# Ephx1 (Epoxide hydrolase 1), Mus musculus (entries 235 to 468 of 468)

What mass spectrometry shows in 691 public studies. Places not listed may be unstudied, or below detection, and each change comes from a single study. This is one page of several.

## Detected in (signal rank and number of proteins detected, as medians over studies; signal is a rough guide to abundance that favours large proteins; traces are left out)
  forebrain excitatory neurons | no. 2700 of 4700 (1 study)
  macrophages | no. 2900 of 5500 (2 studies, 2400 to 3400)
  back skin | no. 2400 of 3600 (1 study)
  Paneth cells | no. 2700 of 4600 (1 study)
  retina | no. 3000 of 5300 (6 studies, 1900 to 3900)
  pancreatic cancer organoids | no. 2900 of 5100 (1 study)
  MutuDC cells | no. 3300 of 6400 (1 study)
  cortical GFP-negative cells | no. 2800 of 4700 (1 study)
  spinal cord macrophages | no. 3900 of 8400 (1 study)
  spermatogonia | no. 3800 of 7300 (1 study)
  CGR8 cells | no. 3500 of 6000 (1 study)
  pluripotent stem cells | no. 3900 of 7000 (1 study)
  round spermatids | no. 3700 of 6100 (2 studies, 2900 to 4600)
  pancreatic cancer cells | no. 4600 of 7100 (1 study)

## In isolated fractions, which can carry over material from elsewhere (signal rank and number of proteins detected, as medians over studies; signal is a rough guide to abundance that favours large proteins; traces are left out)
  testis, extracellular vesicles | no. 2 of 500 (1 study)
  lung, extracellular vesicles | no. 11 of 2600 (1 study)
  mesothelial cells, membranes | no. 28 of 6000 (1 study)
  small intestinal epithelial cells, membranes | no. 58 of 6400 (1 study)
  lung, integral membranes | no. 40 of 2200 (1 study)
  primary hepatocytes, insoluble fraction | no. 54 of 2200 (1 study)
  urinary bladder, integral membranes | no. 50 of 1800 (1 study)
  brain microvessels, microvascular fragments | no. 130 of 9100 (1 study)
  liver, membranes | no. 110 of 3500 (1 study)
  adipocytes, extracellular vesicles | no. 81 of 1800 (1 study)
  embryonic fibroblasts, membranes | no. 120 of 3700 (1 study)
  primary myoblasts, cytoplasm | no. 130 of 3800 (1 study)
  intestinal organoids, mitochondria | no. 110 of 2700 (1 study)
  bronchoalveolar lavage fluid, extracellular vesicles | no. 46 of 330 (1 study)
  liver, cytoplasm | no. 210 of 6600 (1 study)
  cortical neurons, membranes | no. 110 of 1900 (1 study)
  testis, 80S ribosomes | no. 100 of 1400 (1 study)
  bone marrow, membranes | no. 270 of 8900 (1 study)
  spleen, integral membranes | no. 140 of 2200 (1 study)
  dermal microvascular endothelial cells, extracellular vesicles | no. 190 of 3300 (1 study)
  tail tendon, soluble fraction | no. 160 of 2600 (1 study)
  B16-F10 cells, extracellular vesicles | no. 130 of 1300 (1 study)
  gonadal white adipocytes, culture medium | no. 300 of 6900 (1 study)
  MC3T3-E1 cells, matrix vesicles | no. 150 of 1600 (1 study)
  liver, post-nuclear supernatant | no. 270 of 3800 (1 study)
  kidney, integral membranes | no. 180 of 1700 (1 study)
  brain endothelial cells, extracellular vesicles | no. 320 of 4900 (1 study)
  intestine, integral membranes | no. 220 of 1900 (1 study)
  liver, mitochondria | no. 210 of 1600 (7 studies, 130 to 310)
  HCA1 hepatocellular carcinoma cells, extracellular vesicles | no. 130 of 560 (1 study)
  hepatic stellate cells, membranes | no. 370 of 3900 (1 study)
  heart, integral membranes | no. 200 of 1100 (1 study)
  MC3T3-E1 osteoblasts, extracellular vesicles | no. 150 of 650 (1 study)
  liver, extracellular vesicles | no. 230 of 1400 (1 study)
  liver, nucleus | no. 350 of 2800 (1 study)
  liver, nuclear extract | no. 580 of 6500 (1 study)
  lung, soluble fraction | no. 310 of 1900 (1 study)
  lung, nuclear extract | no. 630 of 7400 (1 study)
  skeletal muscle, integral membranes | no. 260 of 1100 (1 study)
  brown adipocytes, mitochondria | no. 450 of 3200 (1 study)
  small intestinal epithelial cells, cytosol | no. 570 of 4900 (1 study)
  blood plasma, extracellular vesicles | no. 320 of 1500 (1 study)
  heart, membranes | no. 520 of 3800 (2 studies, 300 to 740)
  reprogrammed hepatocytes, culture medium | no. 350 of 1700 (1 study)
  astrocytes, culture medium | no. 510 of 3400 (1 study)
  B16-F10 cells, protein aggregates | no. 330 of 1400 (1 study)
  brain, extracellular vesicles | no. 340 of 1300 (1 study)
  lung, insoluble fraction | no. 430 of 2000 (1 study)
  bone marrow, cytoplasm | no. 870 of 8000 (1 study)
  C2C12 cells, cytoplasm | no. 850 of 6900 (1 study)
  kidney, extracted fraction | no. 510 of 2300 (1 study)
  gastrocnemius muscle, soluble fraction | no. 710 of 4300 (1 study)
  forebrain, integral membranes | no. 540 of 1900 (1 study)
  liver, extracellular matrix | no. 650 of 2800 (1 study)
  spinal cord, insoluble fraction | no. 820 of 3800 (1 study)
  GT1-7 cells, light organelle pellet | no. 850 of 3500 (1 study)
  brain, membranes | no. 1000 of 4600 (1 study)
  MH-S cells, extracellular vesicles | no. 990 of 4300 (1 study)
  E0771 LM2 cells, plasma membrane | no. 890 of 3300 (1 study)
  striatum, synaptosomes | no. 1400 of 7800 (1 study)
  brain, synaptic vesicles | no. 900 of 3100 (1 study)
  heart left ventricle, soluble fraction | no. 1000 of 3800 (1 study)
  cerebral cortex, synaptoneurosomes | no. 1600 of 8600 (1 study)
  hippocampus, synaptosomes | no. 1200 of 5000 (3 studies, 1100 to 1400)
  cerebral cortex, synaptosomes | no. 1400 of 6400 (2 studies, 1200 to 1600)
  retina, membranes | no. 1100 of 4200 (1 study)
  hippocampus, cytosol | no. 1700 of 7800 (1 study)
  kidney, nuclear extract | no. 2100 of 7200 (1 study)
  cerebral cortex, cytosol | no. 2400 of 8200 (1 study)

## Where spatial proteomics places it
  endoplasmic reticulum | kidney, liver, tibialis anterior muscle
  endoplasmic reticulum and golgi apparatus | E14TG2a cells

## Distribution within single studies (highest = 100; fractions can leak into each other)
  right atrium 100, left atrium 77, right ventricle 42, left ventricle 24
  podocytes 100, mesangial cells 51, glomerular endothelial cells 40
  liver 100, kidney 21, brain 13
  intestinal smooth muscle 100, intestinal crypt (Paneth cell-enriched) 27, intestinal villus 13
  lung 100, kidney 28, spleen 17, thymus 1
  tendon 100, muscle-tendon junction 38, skeletal muscle 16
  liver 100, kidney 20, brain 16
  liver 100, lung 55, gonadal adipose tissue 42, subcutaneous white adipose tissue 25, down to skeletal muscle 4
  sciatic nerve 100, dorsal root ganglion 83, paw skin 42, dorsal spinal cord 33
  septum 100, cerebellum 58, striatum 57, tectum 48, down to hippocampus 34
  fractions of 4T1 cells: 2800 g pellet 100, large extracellular vesicles 37, motile vesicles 24, blebbisomes 16, down to small extracellular vesicles 5

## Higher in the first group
  adipocyte-derived extracellular vesicles from epididymal white adipose tissue of male C57BL/6J mice, isolated by ultracentrifugation | obese vs lean mice, ultracentrifugation-isolated AdEVs | 5x (n=4)
  adipocyte-derived extracellular vesicles from epididymal white adipose tissue of male C57BL/6J mice, isolated by size-exclusion chromatography | obese vs lean mice, SEC-isolated AdEVs | 5.7x (n=4)
  aortic arch of 10-week-old mice (formalin-fixed, paraffin-embedded) | LmnaG609G/G609G progeria (Mmp13+/+) vs wild type | 1.6x (n=5)
  primary B cells from mouse lymph nodes | MYCi361 vs untreated, both activated | 1.6x (n=3)
  membrane fraction of bone marrow cells from INR leukemic mice co-cultured with bone marrow endothelial cells | Compound 27 Elovl1 inhibitor (7 days) vs vehicle | 1.7x (n=3)
  brain of C57BL/6J mice | 4 weeks vs 1 week of age | 3.1x (n=9)
  brown adipose tissue of adult mice | germline Ucp1 knockout vs wild type | 1.5x (n=8)
  interscapular brown adipose tissue of mice | high-fat diet vs normal chow diet | 1.5x (n=4)
  C2C12 mouse myotubes | sorafenib vs DMSO | 2.7x (n=3)
  corpus callosum of mice | lysolecithin lesion at 7 dpi vs no injection | 1.5x (n=4)
  corpus callosum of mice | lysolecithin lesion at 14 dpi vs no injection | 2x (n=5)
  primary cortico-hippocampal neurons from Atg16l1flox:CAG-CreTmx mice cultured in vitro | Atg16l1 knockout (tamoxifen) vs wild type (ethanol) | 1.8x (n=3)
  cultured mouse cells with wild-type ZNG1 | Beng50 vs untreated, wild-type cells | 3x (n=4)
  in vitro activated cytotoxic T lymphocytes from mouse, maintained in IL-2 | Usp30 knockout vs wild type, IL-2 maintained | 2x (n=4)
  in vitro activated cytotoxic T lymphocytes from mouse, maintained in IL-2 | Usp30 knockout vs wild type, both restimulated with anti-CD3 for 4.5 h | 2.1x (n=4)
  mouse embryonic fibroblasts and early iPSC colonies during reprogramming with Yamanaka factors | CYLD-deficient vs wild-type, day 3 of reprogramming | 2.1x (n=3)
  hearts of 26-day-old Bud23 fl/fl mice | Bud23 knockout (Mck-Cre) vs Cre-negative littermate control | 2.9x (n=3)
  heart tissue of mice | heterozygous Chchd10 mutant knock-in vs wild type | 2.7x (n=4)
  heart of young mice | cardiac-specific Cox10 knockout vs wild type | 1.8x (n=5)
  hearts of mice | AAV wild-type Rbm20 vs PBS, in wild-type mice | 1.5x (n=4)
  hearts of mice | Rbm20-R636Q homozygous (DCM) vs wild type, both given PBS | 1.3x (n=4)
  NP-40 soluble fraction of left ventricles of 14-17 week old mice | Rbm20 P635L knock-in vs wild type | 1.4x (n=6)
  NP-40 soluble fraction of left ventricles of 14-17 week old mice | Rbm20 R636Q knock-in vs wild type | 1.6x (n=6)
  mini-gut organoids grown from mouse Lgr5+ intestinal stem cells in Matrigel | differentiated enterocyte-like state (Wnt inhibition with IWP-2) vs crypt-like state (Wnt stimulation with CHIR99021) | 2x (n=3)
  mini-gut organoids grown in Matrigel from mouse Lgr5+ intestinal stem cells | differentiated (Wnt inhibition, IWP-2) vs crypt-like (Wnt stimulation, CHIR99021) | 2x (n=3)
  kidney of adult mice | unilateral ureteral obstruction vs sham operation | 9.8x (n=5)
  kidney of C57BL/6J mice | 4 weeks vs 1 week of age | 3.8x (n=10)
  left ventricle of male C57BL/6J mice | old (20 months) vs young (3 months) | 1.5x (n=5)
  whole lenses of postnatal day 1 C57BL/6J mice | K6W-Ub transgenic vs wild type, at postnatal day 1 | 1.7x (n=3)
  whole lenses of postnatal day 30 C57BL/6J mice vs whole lenses of postnatal day 1 C57BL/6J mice | postnatal day 30 vs postnatal day 1, wild type | 1.6x (n=3)
  leukemia stem cell-enriched GFP+Kit+ bone marrow cells from mice transplanted with LSK cells transduced with an oncogene | AML1-ETO-driven vs MLL-AF9-driven leukemia | 4.1x (n=4)
  livers of 5-week-old HyD-LIR flox/flox mice | hepatocyte-specific HyD-LIR-Venus expression (Alb-Cre) vs HyD-LIR flox/flox control without Cre | 4.9x
  liver of adult male C57BL/6J mice | high-fat diet alternating with ketogenic diet vs high-fat diet alone | 1.8x (n=2)
  livers of adult female mice after 24 h fasting | hepatocyte Tsc1 knockout with RagA GTP vs wild type | 1.6x (n=4)
  peptidisc membrane protein library from liver of mice | high-fat diet with ethanol in drinking water vs untreated | 3.2x (n=3)
  cytoplasmic fraction of livers from 3-month-old C57BL/6 mice | hepatocyte-specific Atg7 knockout vs control | 7.8x
  cytoplasmic fraction of livers from 3-month-old C57BL/6 mice | hepatocyte Atg7 knockout with p62 S351A vs control | 5.7x
  cytoplasmic fraction of livers from 3-month-old C57BL/6 mice | hepatocyte Atg7 knockout with p62 T352A vs control | 3.6x
  microdissected small cell lung cancer tumor areas from formalin-fixed lungs of RPF genetically engineered mice | cisplatin-treated alveolar lesions vs vehicle-treated central lesions | 6.3x (n=3)
  cultured primary mouse mast cells | IgE and IL-33 vs untreated | 1.9x (n=4)
  matrix vesicles isolated from extracellular matrix of MC3T3-E1 mouse osteoblast cultures | day 21 vs day 7 of osteogenic differentiation | 2.3x (n=3)
  mouse embryonic fibroblast (MEF) cells | osmotic stress (sucrose 450 mosm/L, 24 h) vs control medium, both mock transfected | 1.7x (n=5)
  mouse embryonic fibroblast (MEF) cells | osmotic stress (sucrose 450 mosm/L, 24 h) vs control medium, both Bpgm knockdown | 1.9x (n=5)
  mouse MH22a hepatoma cells | tirapazamine-resistant subline (kept in 5 µM tirapazamine) vs parental line | 2.1x (n=3)
  CD11b-positive microglia isolated from cerebrum of mice | APP NL-G-F knock-in vs wild type, 6 months old | 2x (n=3)
  CD11b-positive microglia isolated from cerebrum of mice | APP NL-G-F knock-in vs wild type, 12 months old | 3.8x (n=3)
  MutuDC dendritic cell line from mouse | bafilomycin A1 vs mock | 1.8x (n=3)
  mouse NIH-3T3 fibroblasts | valinomycin with oleic acid vs valinomycin alone | 2.5x (n=3)
  pancreatic islets of female mice | beta-cell Vps41 knockout vs floxed control | 2.5x (n=3)
  islets of Langerhans from young adult mice | beta-cell Atg7 knockout vs littermate control | 2.1x (n=3)
  preosteoclasts derived from mouse bone marrow cells cultured with M-CSF | RANKL vs no RANKL, both with M-CSF and arginine | 1.6x (n=4)
  mouse RAW264.7 macrophage cell line | IL-4 (48 h) vs untreated | 2.3x (n=3, technical repeats)
  neural retina of mice | AdipoR1 knockout vs wild type | quantified only in AdipoR1 KO retina (n=6)
  retinas of young adult C57BL/6J mice raised in the dark until P28 then in cyclic light | rd10 retinal degeneration vs wild type | quantified only in rd10 (n=6)
  sciatic nerve of C57BL/6J mice | 14-week-old vs 4-week-old females | 1.6x (n=3)
  spleen of C57BL/6J mice | 4 weeks vs 1 week of age | 5.6x (n=10)
  synaptic membrane fraction from striatum of mice | glutamatergic neuron-specific Fbxo7 knockout vs wild type | 1.6x (n=3)
  subcutaneous white adipose tissue of adult male C57BL/6 mice | high-fat diet vs control diet | 1.7x (n=6)
  murine T cells | hypoxia vs normoxia, wild type | 3.6x (n=4)
  visceral white adipose tissue of adult male C57BL/6 mice | high-fat diet vs control diet | 2.1x (n=6)
  visceral white adipose tissue of adult male C57BL/6 mice | high-fat diet in low responders vs control diet | 2x (n=6)

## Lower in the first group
  conditioned medium of lethally irradiated mouse 3T3-J2 fibroblast feeder cells | low-quality vs standard-quality feeder layer, medium at 6 h | 11x (n=3)
  conditioned medium of lethally irradiated mouse 3T3-J2 fibroblast feeder cells | low-quality vs standard-quality feeder layer, medium at 16 h | 11x (n=3)
  secreted proteins in concentrated culture supernatant of mouse 9091 pancreatic cancer cells | trametinib plus nintedanib (3 days) vs untreated | 1.6x (n=3)
  primary B cells from mouse lymph nodes, activated in culture | LPS + IL-4 stimulation vs naive | 2.6x (n=3)
  primary B cells from mouse lymph nodes | activated vs naive | 2.4x (n=3)
  CD19+ B cells sorted from lymph nodes of adult C57BL/6 mice | LPS and IL-4 (24 h) vs naive | 2.3x (n=3)
  splenic CD23+ B cells from mice, purified and stimulated in vitro | TLR9 ligand added vs none, in wild-type B cells stimulated with anti-IgM and anti-CD40 | 3.2x (n=4)
  splenic CD23+ B cells from mice, purified and stimulated in vitro | TLR9 ligand added vs none, in Rock1 knockout B cells stimulated with anti-IgM and anti-CD40 | 3x (n=4)
  B cells purified from lymph nodes of adult C57BL/6 mice | anti-CD40 (40 h) vs naive | 1.7x (n=3)
  B cells purified from lymph nodes of adult C57BL/6 mice | anti-CD40 + IL-4 (40 h) vs naive | 3.3x (n=3)
  B cells purified from lymph nodes of adult C57BL/6 mice | anti-IgM (40 h) vs naive | 2.1x (n=3)
  B cells purified from lymph nodes of adult C57BL/6 mice | anti-IgM + anti-CD40 (40 h) vs naive | 4.4x (n=3); this study has 2 more such comparisons
  membrane fraction of bone marrow cells from INR leukemic mice cultured ex vivo | methyl beta-cyclodextrin (24 h) vs vehicle | 1.6x (n=3)
  mouse CD8 T cells activated and expanded in culture for 8 days | Dot1l knockout vs wild type | 1.7x (n=4)
  activated OT-1 CD8 T cells expanded in culture from mouse lymph nodes, fixed and sorted by cell cycle phase | late G1 (high phospho-Rb) vs G0/early G1 (low phospho-Rb) | 1.7x (n=3)
  CD8+ T cells from wild-type mice | CD3/CD28 stimulation for 48 h vs not stimulated, Foxk1 knockout | 2.7x (n=4)
  decellularized extracellular matrix of colon from mice | DSS colitis day 10 vs healthy | 7.3x (n=5)
  decellularized extracellular matrix of colon from mice | DSS colitis day 80 vs healthy | 3.2x (n=5)
  duodenum of adult MCPT5Cre x ST2f/f mast cell ST2 conditional knockout mice | Hpb infection (day 14) vs naive, in mast cell ST2 cKO mice | 2.3x (n=4)
  mouse embryonic stem cells (E14TG2a) differentiated towards epiblast-like cells | 24 h of epiblast-like cell induction vs untreated | 1.7x (n=4)
  mouse embryonic stem cells (E14TG2a) differentiated towards epiblast-like cells | 48 h of epiblast-like cell induction vs untreated | 4.7x (n=4)
  mouse embryonic stem cells (E14TG2a) differentiated towards epiblast-like cells | 72 h of epiblast-like cell induction vs untreated | 17x (n=4)
  female 1.8 XX mouse embryonic stem cells | XO vs XX wild type | 1.6x (n=6)
  epiblast-like cells differentiated for 48 h from mouse J1 embryonic stem cells vs naive mouse J1 embryonic stem cells cultured in 2i/LIF | epiblast-like cells (48 h differentiation) vs naive embryonic stem cells, both wild type | 3.9x (n=3)
  mouse embryonic stem cell-derived gastruloids | 48 h vs 0 h | 2x (n=3)
  mouse embryonic stem cell-derived gastruloids | 72 h vs 0 h | 3.7x (n=3)
  mouse embryonic stem cell-derived gastruloids | 96 h vs 0 h | 5.3x (n=3)
  mouse embryonic stem cell-derived gastruloids | 120 h vs 0 h | 6.7x (n=3)
  immortalized adult-derived mouse microglial (IMG) cells | LPS (24 h) vs untreated, in wild type cells | 1.8x (n=3)
  immortalized bone-marrow-derived macrophages from mice | Pam3CSK4 priming then transfected lipid IVa vs untreated | 4.6x (n=3)
  intestinal epithelial cells isolated from the colon of mice | wild-type Citrobacter rodentium infection vs uninfected | 1.4x (n=2)
  mitochondria isolated from liver of adult C3H/HeJ mice | DEN-induced tumor vs saline-treated liver | 1.7x (n=8)
  liver of C57BL/6N-background mice | Apc/Smad4 intestinal cancer cachexia vs wild-type littermates, females | 1.9x (n=2)
  liver of C57BL/6N-background mice | Apc/Smad4 intestinal cancer cachexia vs wild-type littermates, males | 1.9x (n=2)
  liver of BALB/c nude mice | SEKI melanoma xenograft cachexia vs tumour-free controls, females | 2.1x (n=2)
  liver of BALB/c nude mice | SEKI melanoma xenograft cachexia vs tumour-free controls, males | 2.2x (n=2)
  liver of mice | HPRT1 DsiRNA lipid nanoparticles vs no lipid nanoparticles, wild type | 1.6x (n=3)
  ultrapure mitochondria isolated from liver of adult male C57BL/6N mice on a high-fat diet vs ultrapure mitochondria isolated from liver of adult male C57BL/6N mice on a chow diet | high-fat diet vs chow diet, both vehicle-treated | 1.7x (n=3)
  liver of adult male C57BL/6J mice | high-fat diet vs normal chow diet | 1.8x (n=2)
  cytoplasmic fraction of livers from 3-month-old C57BL/6 mice | p62 T352A knock-in vs p62 wild type, both with hepatocyte Atg7 knockout | 2.2x
  liver of adult male CD2F1 mice | C26 tumour-bearing cachexia vs PBS control, both vehicle-treated | 3.3x (n=4)
  quiescent primary lung fibroblasts from mice, grown to confluence in culture | 32 °C vs 37 °C, both in 350 mOsm/l medium | 1.3x (n=2)
  mouse MBEC4 brain microvascular endothelial cells | low arginine vs normal arginine medium, both with DMSO | 1.6x (n=3)
  naive CD4+ T cells purified from spleens of mice | 24 h activation with anti-CD3/CD28 vs resting, young mice | 1.6x (n=3)
  mouse NIH-3T3 fibroblasts | valinomycin vs vehicle | 3.3x (n=3)
  sciatic nerve of 4-week-old male mice | spared nerve injury vs sham surgery, 14 days after | 1.6x (n=6)
  back skin of adult mice | imiquimod with vehicle gel vs vehicle gel only | 2x (n=6)
  flow-sorted splenic CD4+ T cells from Plasmodium chabaudi-infected mice at day 6 of infection | activated (CD11a-positive) vs control (CD11a-negative) CD4+ T cells, in P2rx7 knockout mice | quantified only in P2rx7-/- control (n=3)
  superior mesenteric artery of 14-week-old mice | smooth muscle-specific LRP1 knockout vs wild type | 3.3x (n=4)
  in vitro polarised CD4+ T cells from spleen and lymph nodes of mice | pathogenic Th2 (TSLP + anti-GITR) vs classical Th2 polarisation, in HDAC1 knockout cells | 1.7x (n=4)

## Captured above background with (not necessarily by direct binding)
  BiCAP GFP-trap pull-downs of FAM134B1-Venus fragment complexes from C2C12 myotubes | doxycycline-induced V2 complementation vs no doxycycline | 3.6x (n=4)
  BiCAP GFP-trap pull-downs of FAM134B1-Venus fragment complexes from C2C12 myotubes | FAM134B1/FAM134B2 complex pull-down vs uninduced control | 7.5x (n=4)
  sciatic nerve axoplasm of mice, pulled down with biotinylated RNA | B2 SINE 3' fragment RNA pull-down vs biotin-only pull-down | 2.3x (n=3)

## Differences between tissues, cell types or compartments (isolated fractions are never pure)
  extracellular vesicles from mouse 4T1 breast cancer cells | MoVes vs small EVs | 5x higher (n=3)
  extracellular vesicles from mouse 4T1 breast cancer cells | MoVes vs large EVs | 1.7x lower (n=3)
  Mus musculus | brain capillary fraction vs whole brain lysate | 6.6x higher (n=4)
  Mus musculus | isolated brain endothelial cells vs full brain tissue | 12x higher (n=4)
  Mus musculus | dentate gyrus granule cells vs CA pyramidal cells | 2.2x lower (n=2)
  Mus musculus | dorsal spinal cord vs dorsal root ganglia | 2.4x lower (n=6)
  Mus musculus | heart vs skeletal muscle | 2.1x lower (n=4)
  laser-capture microdissected regions of mouse small intestine | crypt region (Paneth cell-enriched) vs smooth muscle | 3.6x lower (n=3)
  Mus musculus | kidney vs brain | 1.5x higher (n=2)
  Mus musculus nuclear extract | kidney vs liver, ZT4 | 5.1x lower (n=3)
  Mus musculus nuclear extract | kidney vs liver, ZT7 | 6.1x lower (n=3)
  heart tissue of mice | left atrium vs left ventricle | 3.1x higher (n=3)
  hepatocytes sorted by CD73 and E-cadherin from mouse liver | lobule layer 8 vs lobule layer 1 | 2.1x lower (n=5)
  Mus musculus | liver vs kidney | 2x higher (n=4)
  Mus musculus | liver vs brain | 7.5x higher (n=2)
  Mus musculus liver | pericentric heterochromatin vs whole nuclei, liver | 58x lower (n=3)
  Mus musculus | liver vs brain | 6.2x higher (n=2)
  Mus musculus | lung vs kidney | 3.2x higher (n=3)
  Mus musculus membranes | lung vs liver | 1.7x higher (n=3)
  Mus musculus | podocytes vs endothelial cells | 2.5x higher (n=5)
  heart tissue of mice | right atrium vs right ventricle | 2.4x higher (n=3)
  soleus muscle of mice, dissected into parts | tendon vs central muscle | 5.8x higher (n=4)
  soleus muscle of mice, dissected into parts | tendon vs muscle-tendon junction | 2.7x higher (n=4)
  Mus musculus | thymus vs spleen | 190x lower (n=3)